Vibrio parahaemolyticus rplS (50S ribosomal protein L19)

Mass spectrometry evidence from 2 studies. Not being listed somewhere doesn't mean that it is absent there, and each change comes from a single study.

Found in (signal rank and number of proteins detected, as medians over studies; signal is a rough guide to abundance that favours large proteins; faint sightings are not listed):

• biofilm — #66 of 1600 (1 study)
• cultured cells — #110 of 2200 (1 study)

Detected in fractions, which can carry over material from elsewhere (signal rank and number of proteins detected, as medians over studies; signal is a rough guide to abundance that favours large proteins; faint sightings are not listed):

• cultured cells, culture medium — #120 of 790 (1 study)